# PA1429 – Probable cation-transporting P-type ATPase in Pseudomonas aeruginosa [Q9I3R5]

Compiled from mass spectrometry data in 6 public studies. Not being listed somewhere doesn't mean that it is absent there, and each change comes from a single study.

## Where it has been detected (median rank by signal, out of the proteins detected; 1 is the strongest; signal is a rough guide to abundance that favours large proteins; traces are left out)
• cultured cells (Pseudomonas aeruginosa with Pseudomonas phage WCHPA-P1) — #1100 of 3400 (1 study)
• cultured cells — #2000 of 3800 (5 studies, 1000 to 2100)

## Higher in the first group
• hydrogen peroxide (2 h) vs untreated 2 h control [Pseudomonas aeruginosa clinical isolate LESB58 grown in cation-adjusted Mueller-Hinton broth]: 2.4× (n=4)
• oxaborole-resistant mutant 10 vs wild type [Pseudomonas aeruginosa cultured in LB medium to early stationary phase]: 1.8× (n=4)
• oxaborole-resistant mutant 11 vs wild type [Pseudomonas aeruginosa cultured in LB medium to early stationary phase]: 2.1× (n=4)

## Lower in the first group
• piperacillin (4 h) vs untreated 4 h control [Pseudomonas aeruginosa clinical isolate LESB58 grown in cation-adjusted Mueller-Hinton broth]: 1.6× (n=4)